TG 16:0_18:0_18:2

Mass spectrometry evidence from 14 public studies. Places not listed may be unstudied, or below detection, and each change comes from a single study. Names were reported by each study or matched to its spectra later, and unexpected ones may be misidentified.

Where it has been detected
• blood plasma (Homo sapiens) | 2 studies
• aerial parts (Arabidopsis thaliana) | 1 study
• whole organism (Caenorhabditis elegans) | 1 study
• whole body (Haemonchus contortus) | 1 study
• jejunum lumen (Homo sapiens) | 1 study
• U2OS cells (Homo sapiens) | 1 study
• white adipose tissue (Homo sapiens) | 1 study
• adrenal gland (Mus musculus) | 1 study
• brain (Mus musculus) | 1 study
• brown adipose tissue (Mus musculus) | 1 study
• kidney (Mus musculus) | 1 study
• skeletal muscle (Mus musculus) | 1 study
• blood plasma (Mus musculus) | 1 study
• retina (Mus musculus) | 1 study
• lung (Mus musculus) | 1 study
• lung (Mus musculus with Mycobacterium tuberculosis) | 1 study
• pancreatic tumor cancer cells (Mus musculus) | 1 study
• perigonadal white adipose tissue (Mus musculus) | 1 study
• aerial parts (Oryza sativa) | 1 study
• blood plasma (Rattus norvegicus) | 1 study
• aerial parts (Solanum melongena) | 1 study

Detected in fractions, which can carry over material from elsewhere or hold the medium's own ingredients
• blood plasma, lipoprotein fractions (Mus musculus) | 1 study

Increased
• diabetic kidney disease vs healthy control — blood plasma of adult human donors — 1.8x (n=15)
• dimerizer (8 h) vs untreated — human U2OS osteosarcoma cells expressing Dmr-PERK — 1.8x (n=3)
• dimerizer (24 h) vs untreated — human U2OS osteosarcoma cells expressing Dmr-PERK — 3x (n=3)

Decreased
• 12 weeks after Mycobacterium tuberculosis infection vs uninfected — lung of adult female BALB/c mice — 1.7x (n=5)
• day 12 vs day 2 of adulthood, control RNAi — whole Caenorhabditis elegans worms fed RNAi bacteria — 1.8x (n=5)